**Bos taurus ASAH1, Acid ceramidase [Q17QB3]**

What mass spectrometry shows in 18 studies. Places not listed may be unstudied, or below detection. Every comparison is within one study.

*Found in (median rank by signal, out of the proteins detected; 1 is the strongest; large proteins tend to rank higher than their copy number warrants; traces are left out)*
soft palate epithelial cells (Bos taurus with Foot-and-mouth disease virus): no. 190 of 2400 (1 study)
granulosa cells: no. 450 of 4100 (1 study)
liver: no. 240 of 720 (1 study)
anterior pituitary: no. 570 of 3800 (1 study)
myoblasts: no. 690 of 4800 (1 study)
4-6 cell embryo: no. 550 of 1600 (1 study)
8-12 cell embryo: no. 580 of 1600 (1 study)
embryo: no. 780 of 1700 (1 study)
kidney: no. 1400 of 5200 (1 study)
sperm: no. 950 of 2100 (2 studies, 860 to 1100)
submandibular gland: no. 1200 of 3100 (1 study)
blastocyst: no. 1000 of 2200 (2 studies, 1000 to 1100)
corpus luteum: no. 1100 of 1700 (1 study)
arcuate nucleus: no. 1800 of 4300 (1 study)
MDBK cells (Bos taurus with Caprine alphaherpesvirus 1): no. 1800 of 3100 (1 study)
cumulus cells: no. 1500 of 2100 (1 study)
MDBK cells: no. 1800 of 3100 (1 study)
testis: no. 2700 of 4400 (1 study)

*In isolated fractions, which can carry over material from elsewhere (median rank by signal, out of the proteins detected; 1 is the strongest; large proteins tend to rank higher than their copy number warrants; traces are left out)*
rod outer segments, membranes: no. 420 of 2900 (1 study)

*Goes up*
corpus luteum of German Fleckvieh dairy cows | estrous cycle day >18 vs day 13-17 (regression) | 5.2x (n=8)